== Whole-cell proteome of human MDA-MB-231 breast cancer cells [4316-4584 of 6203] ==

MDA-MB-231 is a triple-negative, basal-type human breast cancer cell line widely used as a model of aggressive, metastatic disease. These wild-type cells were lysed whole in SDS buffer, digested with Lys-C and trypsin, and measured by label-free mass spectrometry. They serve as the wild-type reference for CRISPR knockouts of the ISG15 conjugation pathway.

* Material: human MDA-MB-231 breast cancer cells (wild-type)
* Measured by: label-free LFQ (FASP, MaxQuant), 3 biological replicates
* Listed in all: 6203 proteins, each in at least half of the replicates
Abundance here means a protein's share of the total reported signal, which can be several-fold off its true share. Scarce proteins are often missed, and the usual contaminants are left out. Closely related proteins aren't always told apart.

* ASDURF/ASNSD1; 7.2 ppm
* RALGAPB; 7.2 ppm
* FTSJ1; 7.2 ppm
* ZNF281; 7.2 ppm
* GPR108; 7.2 ppm
* SLC6A6; 7.2 ppm
* ALKBH5; 7.2 ppm
* PTPN9; 7.2 ppm
* PLPP2; 7.2 ppm
* RASA3; 7.2 ppm
* PLK1; 7.2 ppm
* BNIP3L; 7.1 ppm
* METTL2B/METTL2A; 7.1 ppm
* KAT7; 7.1 ppm
* EXT2; 7.1 ppm
* LAMTOR2; 7.1 ppm
* MOCOS; 7.1 ppm
* PEX6; 7.1 ppm
* NT5C; 7.1 ppm
* WWC3; 7.1 ppm
* ASCC2; 7.1 ppm
* VPS39; 7.1 ppm
* MICU1; 7.1 ppm
* SCRN3; 7.1 ppm
* AARSD1; 7 ppm
* SMYD2; 7 ppm
* TDRD7; 7 ppm
* PNKP; 7 ppm
* KIAA1143; 7 ppm
* HIF1AN; 7 ppm
* C2orf69; 7 ppm
* YIPF6; 7 ppm
* RAB2B; 7 ppm
* MED16; 7 ppm
* INCENP; 7 ppm
* NAT14; 7 ppm
* PIR; 7 ppm
* GGCX; 6.9 ppm
* FUCA1; 6.9 ppm
* RSBN1L; 6.9 ppm
* SELENOF; 6.9 ppm
* ARRDC3; 6.9 ppm
* EOGT; 6.9 ppm
* HTRA1; 6.9 ppm
* TRAF6; 6.9 ppm
* DCTN5; 6.9 ppm
* RTL8C; 6.9 ppm
* ADRB2; 6.9 ppm
* NDUFA4; 6.9 ppm
* SIPA1L1; 6.9 ppm
* STK11IP; 6.9 ppm
* SMIM12; 6.9 ppm
* PPP6R2; 6.9 ppm
* PIP4P2; 6.9 ppm
* RTF2; 6.9 ppm
* MIER1; 6.9 ppm
* PNPLA2; 6.8 ppm
* PCDHGB2/PCDHGB1/PCDHGB5; 6.8 ppm
* PIGU; 6.8 ppm
* PPP1R11; 6.8 ppm
* CAMK1D; 6.8 ppm
* ERBB2; 6.8 ppm
* DGKQ; 6.8 ppm
* FDX2; 6.7 ppm
* RHOB; 6.7 ppm
* NFKBIE; 6.7 ppm
* ACADS; 6.7 ppm
* FZD7; 6.7 ppm
* NDE1; 6.7 ppm
* DUS2; 6.7 ppm
* TMEM41B; 6.7 ppm
* WARS2; 6.7 ppm
* C9orf78; 6.7 ppm
* BUD23; 6.7 ppm
* OAS3; 6.7 ppm
* HLTF; 6.7 ppm
* INTS2; 6.7 ppm
* HERC5; 6.7 ppm
* CHEK1; 6.7 ppm
* TMEM11; 6.7 ppm
* GTF3C5; 6.7 ppm
* DHRSX; 6.7 ppm
* PKMYT1; 6.6 ppm
* ATPAF1; 6.6 ppm
* CHD1L; 6.6 ppm
* USP33; 6.6 ppm
* CYB561D2; 6.6 ppm
* FMC1/LUC7L2; 6.6 ppm, detected in 2 of 3
* GCFC2; 6.6 ppm
* SLC25A25; 6.6 ppm
* MRPL42; 6.6 ppm
* SYDE1; 6.6 ppm
* OSBPL2; 6.6 ppm
* ZFTRAF1; 6.6 ppm
* MECR; 6.6 ppm
* XYLB; 6.6 ppm
* THADA; 6.6 ppm
* BAK1; 6.6 ppm
* CXCL8; 6.6 ppm
* AKAP13; 6.6 ppm
* ELP4; 6.6 ppm
* XRN1; 6.6 ppm
* SFSWAP; 6.6 ppm
* ARL2BP; 6.6 ppm
* ZYG11B; 6.5 ppm
* DESI1; 6.5 ppm
* JUND; 6.5 ppm
* SPIN1; 6.5 ppm
* POU2F1; 6.5 ppm
* SNF8; 6.5 ppm
* RLIG1; 6.5 ppm
* NDUFS6; 6.5 ppm
* HIKESHI; 6.5 ppm
* RBM26; 6.5 ppm
* VTI1B; 6.5 ppm
* MORC3; 6.5 ppm
* CCDC134; 6.5 ppm
* PTPN2; 6.5 ppm
* WDR47; 6.5 ppm
* TRMT1L; 6.5 ppm
* GGT2P/GGT3P/GGT1; 6.5 ppm
* MRPL55; 6.5 ppm
* DHX8; 6.5 ppm
* MNAT1; 6.5 ppm
* EXT1; 6.5 ppm
* COG8; 6.5 ppm
* PLCG2; 6.5 ppm
* MCRIP1; 6.5 ppm
* AGO1; 6.5 ppm
* KIRREL1; 6.5 ppm
* USP4; 6.5 ppm
* INTS13; 6.5 ppm
* SRBD1; 6.5 ppm
* LHFPL2; 6.5 ppm
* DNAJC1; 6.4 ppm
* MYO19; 6.4 ppm
* MORF4L2; 6.4 ppm
* MARCKSL1; 6.4 ppm
* RBM7; 6.4 ppm
* DDX28; 6.4 ppm
* BAIAP2L1; 6.4 ppm
* TXN2; 6.4 ppm
* MRPL51; 6.4 ppm
* CNOT10; 6.4 ppm
* NBEAL1; 6.4 ppm
* FAM8A1; 6.4 ppm
* CHMP4A; 6.4 ppm
* INTS6; 6.4 ppm
* ABLIM3; 6.4 ppm
* ITM2C; 6.4 ppm
* INSR; 6.3 ppm
* BCKDHA; 6.3 ppm
* DDX49; 6.3 ppm
* WDR89; 6.3 ppm
* ZNF638; 6.3 ppm
* FAM111B; 6.3 ppm
* AP3M2; 6.3 ppm
* PRRC2B; 6.3 ppm
* CALCOCO1; 6.3 ppm
* PACSIN3; 6.3 ppm
* MIB1; 6.3 ppm
* MSH3; 6.3 ppm
* URI1; 6.2 ppm
* NMNAT1; 6.2 ppm
* SLC4A1AP; 6.2 ppm
* BRD3; 6.2 ppm
* SESN2; 6.2 ppm
* PPP1R12C; 6.2 ppm
* PANK2; 6.2 ppm
* ZNF330; 6.2 ppm
* WDSUB1; 6.2 ppm
* RAD51; 6.2 ppm
* SERPINB8; 6.2 ppm
* MAPKAP1; 6.1 ppm
* UNC93B1; 6.1 ppm
* USP48; 6.1 ppm
* DDI2; 6.1 ppm
* TTI1; 6.1 ppm
* MT-ND5; 6.1 ppm
* NHSL3; 6.1 ppm
* TRAPPC11; 6.1 ppm
* CIAO2A; 6.1 ppm
* CEPT1; 6.1 ppm
* UBE2G1; 6.1 ppm
* MED28; 6.1 ppm
* TNRC6B; 6.1 ppm
* TERF2IP; 6.1 ppm
* MBNL2; 6.1 ppm
* TMEM38B; 6.1 ppm
* SLC4A2; 6.1 ppm
* ALKBH4; 6.1 ppm
* EXOC6; 6.1 ppm
* DNAJC17; 6.1 ppm
* TUT4; 6.1 ppm
* KLF16; 6 ppm
* SEMA7A; 6 ppm
* MLF2; 6 ppm
* CHAF1B; 6 ppm
* ARNT; 6 ppm
* SLC20A1; 6 ppm
* XXYLT1; 6 ppm
* HSDL1; 6 ppm
* GALNT3; 6 ppm
* MKLN1; 6 ppm
* PRPF18; 6 ppm
* SIL1; 6 ppm
* NCS1; 6 ppm
* AP4M1; 6 ppm
* SAMD1; 6 ppm
* RBM15B; 6 ppm
* TANC2; 6 ppm
* UBFD1; 6 ppm
* C19orf25; 6 ppm
* UBL7; 6 ppm
* NSRP1; 6 ppm
* SELENOS; 6 ppm
* ZNF512; 6 ppm
* PI4KB; 5.9 ppm
* PPP2R1B; 5.9 ppm
* RNASEH2B; 5.9 ppm
* HRH1; 5.9 ppm
* STX10; 5.9 ppm
* ABHD5; 5.9 ppm
* MOCS3; 5.9 ppm
* ZDHHC20; 5.9 ppm
* CHAC2; 5.9 ppm
* SELENOI; 5.9 ppm
* TBC1D10B; 5.9 ppm
* P4HTM; 5.9 ppm
* MBLAC2; 5.9 ppm
* RCE1; 5.9 ppm
* TMBIM6; 5.9 ppm
* YEATS4; 5.9 ppm
* LAMB2; 5.9 ppm
* INTS14; 5.8 ppm
* TMEM9B; 5.8 ppm
* SH2D4A; 5.8 ppm
* TRIM11; 5.8 ppm
* GALNT1; 5.8 ppm
* TMEM63A; 5.8 ppm
* GAK; 5.8 ppm
* TAB2; 5.8 ppm
* CPNE2; 5.8 ppm
* MTR; 5.8 ppm
* RAB4B; 5.8 ppm
* STAG1; 5.8 ppm
* LPGAT1; 5.8 ppm
* CYB5R4; 5.8 ppm
* TSR3; 5.8 ppm
* PLAAT3; 5.8 ppm
* TOP3A; 5.8 ppm
* CD14; 5.8 ppm
* PTK2B; 5.8 ppm
* CCNT1; 5.7 ppm
* ERMP1; 5.7 ppm
* VAMP4; 5.7 ppm
* CTU2; 5.7 ppm
* CCNY; 5.7 ppm
* FAM20B; 5.7 ppm
* VANGL1; 5.7 ppm
* DMAC2L; 5.7 ppm
* PCIF1; 5.7 ppm
* HLA-E; 5.7 ppm
* FBXO21; 5.7 ppm
* DNAAF10; 5.7 ppm
* MXRA7; 5.7 ppm
* CTPS2; 5.6 ppm
* RIOK1; 5.6 ppm
* DNAJC16; 5.6 ppm